## Mlxipl (Carbohydrate-responsive element-binding protein) in Mus musculus [Q99MZ3]

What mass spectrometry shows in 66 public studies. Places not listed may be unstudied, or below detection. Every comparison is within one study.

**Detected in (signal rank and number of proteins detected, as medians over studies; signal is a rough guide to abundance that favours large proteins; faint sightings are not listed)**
- hepatocytes	#3100 of 7600 (3 studies, 2200 to 4200)
- pancreatic islets	#3200 of 7200 (4 studies, 2600 to 3800)
- liver	#2900 of 5700 (44 studies, middle half 2500 to 3300)
- kidney	#3900 of 11000 (1 study)
- MIN6 cells	#3200 of 5600 (2 studies, 1700 to 4600)
- microglia	#3800 of 6700 (4 studies, 2900 to 5400)
- ileum	#3700 of 6100 (1 study)
- brain	#5200 of 11000 (1 study)
- adipose tissue	#4500 of 6500 (1 study)
- kidney tubules	#4600 of 6600 (1 study)
- intestine	#5100 of 8000 (1 study)

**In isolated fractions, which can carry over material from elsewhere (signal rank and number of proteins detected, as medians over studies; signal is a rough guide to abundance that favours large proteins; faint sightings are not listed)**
- mast cell intracellular traps, secretome	#100 of 440 (1 study)
- liver, pericentric heterochromatin	#500 of 2100 (1 study)

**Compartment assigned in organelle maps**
- nucleus	liver

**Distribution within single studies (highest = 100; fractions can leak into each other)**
- liver 100, kidney 49, brain 29

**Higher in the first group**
- liver of male C57BL/6 mice; NPLC0393 vs no NPLC0393, both with CCl4: 1.4x (n=3)
- liver of C57BL/6J mice; 4 weeks vs 1 week of age: 2.4x (n=10)
- cytoplasmic fraction of livers from 3-month-old C57BL/6 mice; p62 T352A knock-in vs p62 wild type, both with hepatocyte Atg7 knockout: 2.8x
- proximal colon of mice; treated vs untreated: 1.6x (n=8)
- subcutaneous white adipose tissue of male C57BL/6J mice; cold (5 °C) vs thermoneutral (30 °C), 3 weeks: 1.7x (n=5)

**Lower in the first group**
- primary hepatocytes isolated from mouse liver, cultured; Lrrc58 siRNA A vs scramble siRNA: 1.4x (n=5)
- primary hepatocytes isolated from mouse liver, cultured; Lrrc58 siRNA B vs scramble siRNA: 1.3x (n=5)
- liver of male C57BL/6 mice; CCl4 vs olive oil control: 1.4x (n=3)
- liver of mice; liver-specific Lonp1 knockout vs wild type: 2.7x (n=3)
- cytoplasmic fraction of livers from 3-month-old C57BL/6 mice; hepatocyte-specific Atg7 knockout vs control: 2.5x
- acutely isolated (CD11b MACS) microglia from mice; Cln3Δex7/8 homozygous vs control, at 12 months of age: 1.7x (n=4)
- pancreatic islets of female mice; beta-cell Vps41 knockout vs floxed control: 3.1x (n=3)

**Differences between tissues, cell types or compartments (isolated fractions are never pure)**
- Mus musculus; kidney vs brain: 1.7x higher (n=2)
- Mus musculus; liver vs brain: 3.4x higher (n=2)

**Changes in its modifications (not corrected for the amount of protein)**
- S195 and/or S196 phosphorylation (Q99MZ3): liver of mice; long-acting glucagon analogue vs vehicle, chow diet: 1.8x higher (n=4)
- S196 phosphorylation (Q99MZ3): left ventricle tissue of adult mice; enalapril and metoprolol vs saline, in sham-operated mice: 2.4x lower (n=6)
- S23 phosphorylation (Q99MZ3): mouse 3T3-L1 adipocytes differentiated in culture; dexamethasone vs untreated, both insulin-stimulated: 2.9x higher (n=4)
- S23 phosphorylation (Q99MZ3): mouse 3T3-L1 adipocytes differentiated in culture; dexamethasone vs untreated, both unstimulated: 4.5x higher (n=4)
- S25 phosphorylation (Q99MZ3): hearts of 15-week-old male FVB mice; ErbB2 knock-in with ERRα knockout vs wild type: quantified only in Wild type (n=5)
- S378 phosphorylation (Q99MZ3): mouse 3T3-L1 adipocytes differentiated in culture; insulin (100 nM, 10 min) vs no insulin, in control cells: 3.4x higher (n=6)
- S378 phosphorylation (Q99MZ3): mouse 3T3-L1 adipocytes differentiated in culture; dexamethasone vs untreated, both unstimulated: 2.2x higher (n=4)
- S505 phosphorylation (Q99MZ3): isolated pancreatic islets of mice; norepinephrine (30 min) vs untreated: 1.3x lower (n=3)
- S614 phosphorylation (Q99MZ3): mouse 3T3-L1 adipocytes differentiated in culture; chronic insulin vs untreated, both insulin-stimulated: 9.2x lower (n=4)
- S614 phosphorylation (Q99MZ3): mouse 3T3-L1 adipocytes differentiated in culture; dexamethasone vs untreated, both insulin-stimulated: 1.6x higher (n=4)
- S614 phosphorylation (Q99MZ3): mouse 3T3-L1 adipocytes differentiated in culture; dexamethasone vs untreated, both unstimulated: 1.5x higher (n=4)